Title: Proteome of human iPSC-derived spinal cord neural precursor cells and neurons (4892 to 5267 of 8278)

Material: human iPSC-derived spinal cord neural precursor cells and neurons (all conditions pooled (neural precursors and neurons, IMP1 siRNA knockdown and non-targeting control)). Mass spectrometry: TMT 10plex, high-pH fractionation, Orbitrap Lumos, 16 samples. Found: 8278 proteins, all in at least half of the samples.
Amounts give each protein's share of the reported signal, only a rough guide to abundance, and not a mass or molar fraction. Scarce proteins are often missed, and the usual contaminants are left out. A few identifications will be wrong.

4892. SCRN2 – Secernin-2; 38 ppm, detected in 15 of 16
4893. SLC16A3 – Monocarboxylate transporter 4; 38 ppm, detected in 14 of 16
4894. ATXN3 – Ataxin-3; 38 ppm
4895. RNF13 – E3 ubiquitin-protein ligase RNF13; 38 ppm, detected in 15 of 16
4896. SHPK – Sedoheptulokinase; 38 ppm
4897. PPP1R2 – Protein phosphatase inhibitor 2; 38 ppm
4898. SLC33A1 – Acetyl-coenzyme A transporter 1; 38 ppm, detected in 14 of 16
4899. PUS1 – Pseudouridylate synthase 1 homolog; 38 ppm, detected in 14 of 16
4900. IMPDH1 – Inosine-5'-monophosphate dehydrogenase 1; 38 ppm
4901. KDM2B – Lysine-specific demethylase 2B; 38 ppm
4902. ITM2B – Integral membrane protein 2B; 38 ppm
4903. BCOR – BCL-6 corepressor; 38 ppm
4904. SLITRK5 – SLIT and NTRK-like protein 5; 38 ppm
4905. NKIRAS2 – NF-kappa-B inhibitor-interacting Ras-like protein 2; 38 ppm
4906. MBLAC2 – Acyl-coenzyme A thioesterase MBLAC2; 38 ppm
4907. LRCH4 – Leucine-rich repeat and calponin homology domain-containing protein 4; 38 ppm
4908. STOX2 – Storkhead-box protein 2; 38 ppm
4909. CBLL1 – E3 ubiquitin-protein ligase Hakai; 38 ppm
4910. SNAPIN – SNARE-associated protein Snapin; 38 ppm
4911. PRMT6 – Protein arginine N-methyltransferase 6; 38 ppm, detected in 15 of 16
4912. STK11IP – Serine/threonine-protein kinase 11-interacting protein; 38 ppm
4913. SARDH – Sarcosine dehydrogenase, mitochondrial; 38 ppm, detected in 15 of 16
4914. WDR59 – GATOR2 complex protein WDR59; 38 ppm, detected in 15 of 16
4915. CCNH – Cyclin-H; 38 ppm
4916. PAIP2 – Polyadenylate-binding protein-interacting protein 2; 38 ppm
4917. GPR89B – Golgi pH regulator B; 38 ppm
4918. FREM2 – FRAS1-related extracellular matrix protein 2; 38 ppm, detected in 8 of 16
4919. TM9SF1 – Transmembrane 9 superfamily member 1; 38 ppm
4920. APIP – Methylthioribulose-1-phosphate dehydratase; 38 ppm, detected in 15 of 16
4921. SLC41A3 – Solute carrier family 41 member 3; 38 ppm
4922. DNAL1 – Dynein axonemal light chain 1; 38 ppm
4923. CES2 – Cocaine esterase; 38 ppm
4924. ALDH1L1 – Cytosolic 10-formyltetrahydrofolate dehydrogenase; 38 ppm, detected in 8 of 16
4925. EPPK1 – Epiplakin; 38 ppm
4926. RCC1L – RCC1-like G exchanging factor-like protein; 38 ppm
4927. NEPRO – Nucleolus and neural progenitor protein; 38 ppm, detected in 15 of 16
4928. TRMT1 – tRNA (guanine(26)-N(2))-dimethyltransferase; 38 ppm
4929. PDCL – Phosducin-like protein; 38 ppm
4930. HTRA2 – Serine protease HTRA2, mitochondrial; 38 ppm
4931. SPG21 – Maspardin; 38 ppm, detected in 15 of 16
4932. PARG – Poly(ADP-ribose) glycohydrolase; 38 ppm
4933. CDK7 – Cyclin-dependent kinase 7; 38 ppm
4934. KAT6A – Histone acetyltransferase KAT6A; 38 ppm
4935. STK38 – Serine/threonine-protein kinase 38; 38 ppm, detected in 15 of 16
4936. COX15 – Heme A synthase COX15; 37 ppm
4937. GNB1L – Guanine nucleotide-binding protein subunit beta-like protein 1; 37 ppm
4938. B4GAT1 – Beta-1,4-glucuronyltransferase 1; 37 ppm, detected in 14 of 16
4939. LCORL – Ligand-dependent nuclear receptor corepressor-like protein; 37 ppm
4940. KMT2C – Histone-lysine N-methyltransferase 2C; 37 ppm
4941. PCDHGB6 – Protocadherin gamma-B6; 37 ppm
4942. IDUA – Alpha-L-iduronidase; 37 ppm
4943. AK5 – Adenylate kinase isoenzyme 5; 37 ppm, detected in 14 of 16
4944. GDAP2 – Ganglioside-induced differentiation-associated protein 2; 37 ppm
4945. MSTO1 – Protein misato homolog 1; 37 ppm
4946. RABGGTB – Geranylgeranyl transferase type-2 subunit beta; 37 ppm, detected in 15 of 16
4947. ZFYVE9 – Zinc finger FYVE domain-containing protein 9; 37 ppm, detected in 15 of 16
4948. AACS – Acetoacetyl-CoA synthetase; 37 ppm, detected in 15 of 16
4949. ZEB2 – Zinc finger E-box-binding homeobox 2; 37 ppm, detected in 14 of 16
4950. WDR89 – WD repeat-containing protein 89; 37 ppm
4951. SBNO1 – Protein strawberry notch homolog 1; 37 ppm
4952. PSD – PH and SEC7 domain-containing protein 1; 37 ppm, detected in 15 of 16
4953. NLRX1 – NLR family member X1; 37 ppm, detected in 8 of 16
4954. NQO2 – Ribosyldihydronicotinamide dehydrogenase [quinone]; 37 ppm
4955. ANKRD13A – Ankyrin repeat domain-containing protein 13A; 37 ppm
4956. DHODH – Dihydroorotate dehydrogenase (quinone), mitochondrial; 37 ppm
4957. PRSS23 – Serine protease 23; 37 ppm
4958. SLC7A1 – High affinity cationic amino acid transporter 1; 37 ppm, detected in 14 of 16
4959. MED6 – Mediator of RNA polymerase II transcription subunit 6; 37 ppm
4960. SP4 – Transcription factor Sp4; 37 ppm
4961. TMEM263 – Transmembrane protein 263; 37 ppm
4962. GFRA2 – GDNF family receptor alpha-2; 37 ppm, detected in 8 of 16
4963. MPDU1 – Mannose-P-dolichol utilization defect 1 protein; 37 ppm
4964. SIRT3 – NAD-dependent protein deacetylase sirtuin-3, mitochondrial; 37 ppm
4965. USP30 – Ubiquitin carboxyl-terminal hydrolase 30; 37 ppm
4966. AUH – Methylglutaconyl-CoA hydratase, mitochondrial; 37 ppm
4967. FHL3 – Four and a half LIM domains protein 3; 37 ppm
4968. RNF25 – E3 ubiquitin-protein ligase RNF25; 37 ppm
4969. WASH2P – WAS protein family homolog 2; 37 ppm
4970. LRRC41 – Leucine-rich repeat-containing protein 41; 37 ppm
4971. GSE1 – Genetic suppressor element 1; 37 ppm
4972. FAM210B – Protein FAM210B, mitochondrial; 37 ppm, detected in 14 of 16
4973. RALGPS2 – Ras-specific guanine nucleotide-releasing factor RalGPS2; 37 ppm
4974. CASKIN1 – Caskin-1; 37 ppm
4975. CENPF – Centromere protein F; 37 ppm
4976. C19orf25 – UPF0449 protein C19orf25; 37 ppm
4977. SLC25A53 – Solute carrier family 25 member 53; 37 ppm
4978. FBXW11 – F-box/WD repeat-containing protein 11; 37 ppm
4979. FCHO2 – F-BAR domain only protein 2; 37 ppm, detected in 15 of 16
4980. FLRT3 – Leucine-rich repeat transmembrane protein FLRT3; 37 ppm, detected in 8 of 16
4981. SH3BP5L – SH3 domain-binding protein 5-like; 37 ppm
4982. KLHL22 – Kelch-like protein 22; 37 ppm
4983. SERPINB9 – Serpin B9; 37 ppm
4984. NSMCE2 – E3 SUMO-protein ligase NSE2; 37 ppm
4985. ARG2 – Arginase-2, mitochondrial; 37 ppm
4986. NBDY – Negative regulator of P-body association; 37 ppm
4987. SNX18 – Sorting nexin-18; 36 ppm
4988. MDP1 – Magnesium-dependent phosphatase 1; 36 ppm
4989. INO80 – Chromatin-remodeling ATPase INO80; 36 ppm
4990. CACNB2 – Voltage-dependent L-type calcium channel subunit beta-2; 36 ppm, detected in 15 of 16
4991. PAK5 – Serine/threonine-protein kinase PAK 5; 36 ppm
4992. CLASRP – CLK4-associating serine/arginine rich protein; 36 ppm
4993. HAUS3 – HAUS augmin-like complex subunit 3; 36 ppm
4994. RAB4A – Ras-related protein Rab-4A; 36 ppm
4995. IKBKB – Inhibitor of nuclear factor kappa-B kinase subunit beta; 36 ppm
4996. LRP6 – Low-density lipoprotein receptor-related protein 6; 36 ppm
4997. PIP4P2 – Type 2 phosphatidylinositol 4,5-bisphosphate 4-phosphatase; 36 ppm
4998. SEZ6L – Seizure 6-like protein; 36 ppm
4999. TBC1D7 – TBC1 domain family member 7; 36 ppm
5000. RANBP9 – Ran-binding protein 9; 36 ppm
5001. KANSL3 – KAT8 regulatory NSL complex subunit 3; 36 ppm
5002. GTPBP6 – Putative GTP-binding protein 6; 36 ppm, detected in 15 of 16
5003. ARFIP2 – Arfaptin-2; 36 ppm, detected in 15 of 16
5004. CYHR1 – Cysteine and histidine-rich protein 1; 36 ppm
5005. NDUFB1 – NADH dehydrogenase [ubiquinone] 1 beta subcomplex subunit 1; 36 ppm
5006. GPC6 – Glypican-6; 36 ppm
5007. DNPEP – Aspartyl aminopeptidase; 36 ppm
5008. CTNNA3 – Catenin alpha-3; 36 ppm, detected in 8 of 16
5009. APOL2 – Apolipoprotein L2; 36 ppm, detected in 8 of 16
5010. FERRY3 – Ferry endosomal RAB5 effector complex subunit 3; 36 ppm
5011. TPX2 – Targeting protein for Xklp2; 36 ppm, detected in 15 of 16
5012. RBM4 – RNA-binding protein 4; 36 ppm
5013. USP32 – Ubiquitin carboxyl-terminal hydrolase 32; 36 ppm
5014. DDX19B – ATP-dependent RNA helicase DDX19B; 36 ppm
5015. ITPKB – Inositol-trisphosphate 3-kinase B; 36 ppm, detected in 8 of 16
5016. KNOP1 – Lysine-rich nucleolar protein 1; 36 ppm
5017. FAR1 – Fatty acyl-CoA reductase 1; 36 ppm
5018. TASOR2 – Protein TASOR 2; 36 ppm
5019. FAM114A1 – Protein NOXP20; 36 ppm, detected in 15 of 16
5020. RBM33 – RNA-binding protein 33; 36 ppm
5021. TCTN2 – Tectonic-2; 36 ppm
5022. EGFR – Epidermal growth factor receptor; 36 ppm, detected in 15 of 16
5023. AKR1C1 – Aldo-keto reductase family 1 member C1; 36 ppm
5024. TRIM4 – E3 ubiquitin-protein ligase TRIM4; 36 ppm, detected in 8 of 16
5025. TTC4 – Tetratricopeptide repeat protein 4; 36 ppm
5026. LGALS8 – Galectin-8; 36 ppm, detected in 15 of 16
5027. SNX15 – Sorting nexin-15; 36 ppm
5028. FAM120C – Constitutive coactivator of PPAR-gamma-like protein 2; 36 ppm, detected in 14 of 16
5029. LIMD1 – LIM domain-containing protein 1; 36 ppm
5030. NT5DC1 – 5'-nucleotidase domain-containing protein 1; 36 ppm
5031. IGSF8 – Immunoglobulin superfamily member 8; 36 ppm
5032. CHAF1A – Chromatin assembly factor 1 subunit A; 36 ppm, detected in 14 of 16
5033. ACYP2 – Acylphosphatase-2; 36 ppm
5034. KBTBD2 – Kelch repeat and BTB domain-containing protein 2; 36 ppm
5035. RHBDD2 – Rhomboid domain-containing protein 2; 36 ppm
5036. PCDHB2 – Protocadherin beta-2; 36 ppm, detected in 15 of 16
5037. SIRT5 – NAD-dependent protein deacylase sirtuin-5, mitochondrial; 36 ppm
5038. HMGXB4 – HMG domain-containing protein 4; 36 ppm
5039. PLA2G6 – 85/88 kDa calcium-independent phospholipase A2; 36 ppm
5040. ICA1L – Islet cell autoantigen 1-like protein; 36 ppm
5041. USP40 – Ubiquitin carboxyl-terminal hydrolase 40; 36 ppm
5042. DPPA4 – Developmental pluripotency-associated protein 4; 36 ppm
5043. BBX – HMG box transcription factor BBX; 35 ppm, detected in 15 of 16
5044. TMEM67 – Meckelin; 35 ppm, detected in 8 of 16
5045. ARL6IP6 – ADP-ribosylation factor-like protein 6-interacting protein 6; 35 ppm, detected in 15 of 16
5046. WAC – WW domain-containing adapter protein with coiled-coil; 35 ppm, detected in 15 of 16
5047. MED10 – Mediator of RNA polymerase II transcription subunit 10; 35 ppm
5048. FBXL19 – F-box/LRR-repeat protein 19; 35 ppm
5049. UBE2R2 – Ubiquitin-conjugating enzyme E2 R2; 35 ppm
5050. SNX14 – Sorting nexin-14; 35 ppm
5051. C17orf75 – Protein Njmu-R1; 35 ppm
5052. TRIP10 – Cdc42-interacting protein 4; 35 ppm
5053. CECR2 – Chromatin remodeling regulator CECR2; 35 ppm
5054. VTI1A – Vesicle transport through interaction with t-SNAREs homolog 1A; 35 ppm
5055. TUB – Tubby protein homolog; 35 ppm
5056. MBOAT2 – Membrane-bound glycerophospholipid O-acyltransferase 2; 35 ppm, detected in 15 of 16
5057. GTF2A2 – Transcription initiation factor IIA subunit 2; 35 ppm, detected in 15 of 16
5058. GPRIN3 – G protein-regulated inducer of neurite outgrowth 3; 35 ppm
5059. MTFR1L – Mitochondrial fission regulator 1-like; 35 ppm
5060. POU2F1 – POU domain, class 2, transcription factor 1; 35 ppm
5061. SERAC1 – Protein SERAC1; 35 ppm
5062. SCN3A – Sodium channel protein type 3 subunit alpha; 35 ppm
5063. HAUS7 – HAUS augmin-like complex subunit 7; 35 ppm, detected in 15 of 16
5064. MRPL30 – Large ribosomal subunit protein uL30m; 35 ppm
5065. PDK2 – [Pyruvate dehydrogenase (acetyl-transferring)] kinase isozyme 2, mitochondrial; 35 ppm
5066. UBAC1 – Ubiquitin-associated domain-containing protein 1; 35 ppm
5067. ZBTB14 – Zinc finger and BTB domain-containing protein 14; 35 ppm, detected in 15 of 16
5068. TMEM192 – Transmembrane protein 192; 35 ppm, detected in 15 of 16
5069. FBXO21 – F-box only protein 21; 35 ppm
5070. AAGAB – Alpha- and gamma-adaptin-binding protein p34; 35 ppm, detected in 15 of 16
5071. PIGO – GPI ethanolamine phosphate transferase 3, catalytic subunit; 35 ppm
5072. RIC8B – Chaperone Ric-8B; 35 ppm, detected in 15 of 16
5073. DNAJC1 – DnaJ homolog subfamily C member 1; 35 ppm, detected in 8 of 16
5074. SLC38A1 – Sodium-coupled neutral amino acid symporter 1; 35 ppm
5075. GOLGA7 – Golgin subfamily A member 7; 35 ppm
5076. OPA3 – Optic atrophy 3 protein; 35 ppm
5077. FAM91A1 – Protein FAM91A1; 35 ppm
5078. MTA3 – Metastasis-associated protein MTA3; 35 ppm
5079. PAN2 – PAN2-PAN3 deadenylation complex catalytic subunit PAN2; 35 ppm
5080. TIMM8A – Mitochondrial import inner membrane translocase subunit Tim8 A; 35 ppm, detected in 15 of 16
5081. RTL8C – Retrotransposon Gag-like protein 8C; 35 ppm
5082. GPX8 – Probable glutathione peroxidase 8; 35 ppm
5083. C5orf24 – UPF0461 protein C5orf24; 35 ppm
5084. VSTM2L – V-set and transmembrane domain-containing protein 2-like protein; 35 ppm
5085. ABTB2 – Ankyrin repeat and BTB/POZ domain-containing protein 2; 35 ppm
5086. DENND5B – DENN domain-containing protein 5B; 35 ppm
5087. DDX49 – Probable ATP-dependent RNA helicase DDX49; 35 ppm
5088. TSPAN7 – Tetraspanin-7; 35 ppm
5089. RAB3D – Ras-related protein Rab-3D; 35 ppm
5090. CROT – Peroxisomal carnitine O-octanoyltransferase; 35 ppm, detected in 15 of 16
5091. PTTG1IP – Pituitary tumor-transforming gene 1 protein-interacting protein; 35 ppm, detected in 15 of 16
5092. PRKAB1 – 5'-AMP-activated protein kinase subunit beta-1; 35 ppm
5093. CCDC167 – Coiled-coil domain-containing protein 167; 35 ppm
5094. ZNF316 – Zinc finger protein 316; 35 ppm
5095. PTDSS2 – Phosphatidylserine synthase 2; 35 ppm
5096. EFNB2 – Ephrin-B2; 35 ppm
5097. SLC38A7 – Sodium-coupled neutral amino acid transporter 7; 35 ppm, detected in 15 of 16
5098. TLK2 – Serine/threonine-protein kinase tousled-like 2; 35 ppm
5099. NDE1 – Nuclear distribution protein nudE homolog 1; 35 ppm, detected in 14 of 16
5100. CXCR4 – C-X-C chemokine receptor type 4; 35 ppm, detected in 15 of 16
5101. CD2AP – CD2-associated protein; 35 ppm
5102. NSUN4 – 5-cytosine rRNA methyltransferase NSUN4; 35 ppm
5103. MRPL35 – Large ribosomal subunit protein bL35m; 34 ppm, detected in 14 of 16
5104. POLR1E – DNA-directed RNA polymerase I subunit RPA49; 34 ppm, detected in 15 of 16
5105. LRRTM2 – Leucine-rich repeat transmembrane neuronal protein 2; 34 ppm
5106. SMAD1 – Mothers against decapentaplegic homolog 1; 34 ppm
5107. TSPYL1 – Testis-specific Y-encoded-like protein 1; 34 ppm
5108. ZNF503 – Zinc finger protein 503; 34 ppm, detected in 15 of 16
5109. OSGEPL1 – tRNA N6-adenosine threonylcarbamoyltransferase, mitochondrial; 34 ppm
5110. GAMT – Guanidinoacetate N-methyltransferase; 34 ppm
5111. PISD – Phosphatidylserine decarboxylase proenzyme, mitochondrial; 34 ppm
5112. IMP4 – U3 small nucleolar ribonucleoprotein protein IMP4; 34 ppm
5113. AAMDC – Mth938 domain-containing protein; 34 ppm, detected in 15 of 16
5114. PRXL2B – Prostamide/prostaglandin F synthase; 34 ppm
5115. PPP3CC – Serine/threonine-protein phosphatase 2B catalytic subunit gamma isoform; 34 ppm
5116. F11R – Junctional adhesion molecule A; 34 ppm
5117. MTARC2 – Mitochondrial amidoxime reducing component 2; 34 ppm, detected in 8 of 16
5118. RYBP – RING1 and YY1-binding protein; 34 ppm
5119. DAP – Death-associated protein 1; 34 ppm
5120. MBIP – MAP3K12-binding inhibitory protein 1; 34 ppm, detected in 15 of 16
5121. BNIP3L – BCL2/adenovirus E1B 19 kDa protein-interacting protein 3-like; 34 ppm
5122. ATP13A2 – Polyamine-transporting ATPase 13A2; 34 ppm
5123. EHD3 – EH domain-containing protein 3; 34 ppm
5124. SLC12A5 – Solute carrier family 12 member 5; 34 ppm, detected in 8 of 16
5125. HLA-C – HLA class I histocompatibility antigen, C alpha chain; 34 ppm, detected in 14 of 16
5126. RAP2B – Ras-related protein Rap-2b; 34 ppm
5127. CDH10 – Cadherin-10; 34 ppm, detected in 14 of 16
5128. POLG – DNA polymerase subunit gamma-1; 34 ppm
5129. PCSK1 – Neuroendocrine convertase 1; 34 ppm, detected in 8 of 16
5130. MEAF6 – Chromatin modification-related protein MEAF6; 34 ppm
5131. PBX2 – Pre-B-cell leukemia transcription factor 2; 34 ppm
5132. TMEM231 – Transmembrane protein 231; 34 ppm
5133. ELOVL5 – Very long chain fatty acid elongase 5; 34 ppm, detected in 14 of 16
5134. TRAFD1 – TRAF-type zinc finger domain-containing protein 1; 34 ppm
5135. HIRIP3 – HIRA-interacting protein 3; 34 ppm
5136. EIF2AK3 – Eukaryotic translation initiation factor 2-alpha kinase 3; 34 ppm
5137. IMP3 – U3 small nucleolar ribonucleoprotein protein IMP3; 34 ppm
5138. OXR1 – Oxidation resistance protein 1; 34 ppm
5139. BRWD3 – Bromodomain and WD repeat-containing protein 3; 34 ppm
5140. NAA40 – N-alpha-acetyltransferase 40; 34 ppm
5141. ZNF8 – Zinc finger protein 8; 34 ppm
5142. CLYBL – Citramalyl-CoA lyase, mitochondrial; 34 ppm, detected in 15 of 16
5143. TSPYL4 – Testis-specific Y-encoded-like protein 4; 34 ppm
5144. PTEN – Phosphatidylinositol 3,4,5-trisphosphate 3-phosphatase and dual-specificity protein phosphatase PTEN; 34 ppm, detected in 15 of 16
5145. VMA12 – Vacuolar ATPase assembly protein VMA12; 34 ppm, detected in 15 of 16
5146. HDAC5 – Histone deacetylase 5; 34 ppm
5147. FLYWCH2 – FLYWCH family member 2; 34 ppm
5148. TCEA2 – Transcription elongation factor A protein 2; 34 ppm
5149. C2CD2L – Phospholipid transfer protein C2CD2L; 34 ppm
5150. KIAA1958 – Uncharacterized protein KIAA1958; 34 ppm, detected in 14 of 16
5151. CALCOCO1 – Calcium-binding and coiled-coil domain-containing protein 1; 34 ppm
5152. ADAM22 – Disintegrin and metalloproteinase domain-containing protein 22; 34 ppm
5153. KIFC1 – Kinesin-like protein KIFC1; 34 ppm
5154. GSTCD – Glutathione S-transferase C-terminal domain-containing protein; 34 ppm
5155. EIF2D – Eukaryotic translation initiation factor 2D; 34 ppm, detected in 14 of 16
5156. INPP1 – Inositol polyphosphate 1-phosphatase; 34 ppm
5157. CLK1 – Dual specificity protein kinase CLK1; 34 ppm
5158. MT-ATP8 – ATP synthase F(0) complex subunit 8; 34 ppm, detected in 8 of 16
5159. PTP4A2 – Protein tyrosine phosphatase type IVA 2; 34 ppm
5160. POLR2L – DNA-directed RNA polymerases I, II, and III subunit RPABC5; 33 ppm, detected in 15 of 16
5161. LCMT2 – tRNA wybutosine-synthesizing protein 4; 33 ppm
5162. REXO4 – RNA exonuclease 4; 33 ppm
5163. GOSR2 – Golgi SNAP receptor complex member 2; 33 ppm
5164. TIMP2 – Metalloproteinase inhibitor 2; 33 ppm, detected in 8 of 16
5165. RNF170 – E3 ubiquitin-protein ligase RNF170; 33 ppm
5166. UBL7 – Ubiquitin-like protein 7; 33 ppm
5167. NUBPL – Iron-sulfur cluster transfer protein NUBPL; 33 ppm
5168. HECW2 – E3 ubiquitin-protein ligase HECW2; 33 ppm
5169. DCTD – Deoxycytidylate deaminase; 33 ppm
5170. MRPS12 – Small ribosomal subunit protein uS12m; 33 ppm, detected in 15 of 16
5171. AMT – Aminomethyltransferase, mitochondrial; 33 ppm
5172. ATAD3B – ATPase family AAA domain-containing protein 3B; 33 ppm
5173. ACAP3 – Arf-GAP with coiled-coil, ANK repeat and PH domain-containing protein 3; 33 ppm
5174. TACC1 – Transforming acidic coiled-coil-containing protein 1; 33 ppm
5175. USP6NL – USP6 N-terminal-like protein; 33 ppm
5176. MB21D2 – Nucleotidyltransferase MB21D2; 33 ppm
5177. TXNDC16 – Thioredoxin domain-containing protein 16; 33 ppm
5178. POLG2 – DNA polymerase subunit gamma-2; 33 ppm
5179. CRIPT – Cysteine-rich PDZ-binding protein; 33 ppm
5180. CACTIN – Splicing factor Cactin; 33 ppm
5181. MRPL13 – Large ribosomal subunit protein uL13m; 33 ppm
5182. GREB1 – Protein GREB1; 33 ppm
5183. ACSS3 – Acyl-CoA synthetase short-chain family member 3, mitochondrial; 33 ppm, detected in 8 of 16
5184. ARHGEF6 – Rho guanine nucleotide exchange factor 6; 33 ppm
5185. RNF113A – E3 ubiquitin-protein ligase RNF113A; 33 ppm
5186. COL21A1 – Collagen alpha-1(XXI) chain; 33 ppm, detected in 8 of 16
5187. TRAPPC13 – Trafficking protein particle complex subunit 13; 33 ppm
5188. UAP1 – UDP-N-acetylhexosamine pyrophosphorylase; 33 ppm, detected in 15 of 16
5189. ZNF711 – Zinc finger protein 711; 33 ppm
5190. SLC44A1 – Choline transporter-like protein 1; 33 ppm, detected in 8 of 16
5191. FOXO3 – Forkhead box protein O3; 33 ppm
5192. ZHX2 – Zinc fingers and homeoboxes protein 2; 33 ppm, detected in 14 of 16
5193. ARAF – Serine/threonine-protein kinase A-Raf; 33 ppm
5194. APBA2 – Amyloid-beta A4 precursor protein-binding family A member 2; 33 ppm
5195. PIAS1 – E3 SUMO-protein ligase PIAS1; 33 ppm
5196. PDZD11 – PDZ domain-containing protein 11; 33 ppm
5197. KYAT1 – Kynurenine--oxoglutarate transaminase 1; 33 ppm, detected in 15 of 16
5198. APTX – Aprataxin; 33 ppm
5199. RNF5 – E3 ubiquitin-protein ligase RNF5; 33 ppm, detected in 15 of 16
5200. GKAP1 – G kinase-anchoring protein 1; 33 ppm
5201. MASP1 – Mannan-binding lectin serine protease 1; 33 ppm, detected in 8 of 16
5202. INTS12 – Integrator complex subunit 12; 33 ppm
5203. S100A10 – Protein S100-A10; 33 ppm, detected in 8 of 16
5204. STON2 – Stonin-2; 33 ppm, detected in 8 of 16
5205. SPCS1 – Signal peptidase complex subunit 1; 33 ppm
5206. HDDC2 – 5'-deoxynucleotidase HDDC2; 33 ppm
5207. TSPAN14 – Tetraspanin-14; 33 ppm
5208. UBE2Q1 – Ubiquitin-conjugating enzyme E2 Q1; 33 ppm
5209. AEBP1 – Adipocyte enhancer-binding protein 1; 33 ppm, detected in 8 of 16
5210. BBS9 – Protein PTHB1; 33 ppm, detected in 15 of 16
5211. C5orf22 – UPF0489 protein C5orf22; 33 ppm
5212. AP1S1 – AP-1 complex subunit sigma-1A; 33 ppm, detected in 15 of 16
5213. TADA3 – Transcriptional adapter 3; 33 ppm
5214. STARD3NL – STARD3 N-terminal-like protein; 33 ppm
5215. HID1 – Protein HID1; 33 ppm
5216. RFX4 – Transcription factor RFX4; 33 ppm, detected in 8 of 16
5217. DIPK1A – Divergent protein kinase domain 1A; 33 ppm, detected in 15 of 16
5218. UBE2J1 – Ubiquitin-conjugating enzyme E2 J1; 33 ppm, detected in 14 of 16
5219. NOTCH2 – Neurogenic locus notch homolog protein 2; 33 ppm, detected in 8 of 16
5220. APBA1 – Amyloid-beta A4 precursor protein-binding family A member 1; 33 ppm
5221. CASTOR2 – Cytosolic arginine sensor for mTORC1 subunit 2; 33 ppm
5222. GALNT17 – Polypeptide N-acetylgalactosaminyltransferase 17; 33 ppm
5223. TTL – Tubulin--tyrosine ligase; 33 ppm
5224. PCGF2 – Polycomb group RING finger protein 2; 33 ppm
5225. TMEM115 – Transmembrane protein 115; 33 ppm
5226. ARL6 – ADP-ribosylation factor-like protein 6; 33 ppm
5227. RPS4Y1 – Small ribosomal subunit protein eS4, Y isoform 1; 33 ppm
5228. KRI1 – Protein KRI1 homolog; 32 ppm
5229. NCOA1 – Nuclear receptor coactivator 1; 32 ppm, detected in 15 of 16
5230. MALT1 – Mucosa-associated lymphoid tissue lymphoma translocation protein 1; 32 ppm
5231. POMT1 – Protein O-mannosyl-transferase 1; 32 ppm
5232. AMFR – E3 ubiquitin-protein ligase AMFR; 32 ppm
5233. ITM2C – Integral membrane protein 2C; 32 ppm, detected in 15 of 16
5234. AP4E1 – AP-4 complex subunit epsilon-1; 32 ppm
5235. LPCAT4 – Lysophospholipid acyltransferase LPCAT4; 32 ppm
5236. WDTC1 – WD and tetratricopeptide repeats protein 1; 32 ppm, detected in 15 of 16
5237. ZNF787 – Zinc finger protein 787; 32 ppm
5238. COL18A1 – Collagen alpha-1(XVIII) chain; 32 ppm
5239. SELENOS – Selenoprotein S; 32 ppm, detected in 15 of 16
5240. MRPL17 – Large ribosomal subunit protein bL17m; 32 ppm, detected in 15 of 16
5241. ATP5MJ – ATP synthase F(0) complex subunit j, mitochondrial; 32 ppm, detected in 15 of 16
5242. YIPF5 – Protein YIPF5; 32 ppm
5243. SMYD5 – Protein-lysine N-trimethyltransferase SMYD5; 32 ppm
5244. CAMK1D – Calcium/calmodulin-dependent protein kinase type 1D; 32 ppm, detected in 15 of 16
5245. ATXN7L3B – Ataxin-7-like protein 3B; 32 ppm
5246. KIAA0930 – Uncharacterized protein KIAA0930; 32 ppm
5247. GTF2H4 – General transcription factor IIH subunit 4; 32 ppm, detected in 14 of 16
5248. MPC2 – Mitochondrial pyruvate carrier 2; 32 ppm
5249. PBX1 – Pre-B-cell leukemia transcription factor 1; 32 ppm
5250. CEP57 – Centrosomal protein of 57 kDa; 32 ppm
5251. TTI1 – TELO2-interacting protein 1 homolog; 32 ppm
5252. SPNS1 – Protein spinster homolog 1; 32 ppm
5253. AP5Z1 – AP-5 complex subunit zeta-1; 32 ppm
5254. ARHGEF10L – Rho guanine nucleotide exchange factor 10-like protein; 32 ppm
5255. CACNA2D3 – Voltage-dependent calcium channel subunit alpha-2/delta-3; 32 ppm, detected in 8 of 16
5256. VPS72 – Vacuolar protein sorting-associated protein 72 homolog; 32 ppm
5257. ADI1 – Acireductone dioxygenase; 32 ppm
5258. SPIN2B – Spindlin-2B; 32 ppm
5259. ARL10 – ADP-ribosylation factor-like protein 10; 32 ppm, detected in 15 of 16
5260. SNCAIP – Synphilin-1; 32 ppm, detected in 14 of 16
5261. SCO1 – Protein SCO1 homolog, mitochondrial; 32 ppm, detected in 14 of 16
5262. ARMCX4 – Armadillo repeat-containing X-linked protein 4; 32 ppm
5263. KAT5 – Histone acetyltransferase KAT5; 32 ppm
5264. PLPP6 – Polyisoprenoid diphosphate/phosphate phosphohydrolase PLPP6; 32 ppm
5265. VPS26C – Vacuolar protein sorting-associated protein 26C; 32 ppm
5266. TBP – TATA-box-binding protein; 32 ppm, detected in 15 of 16
5267. SPOCK3 – Testican-3; 32 ppm, detected in 8 of 16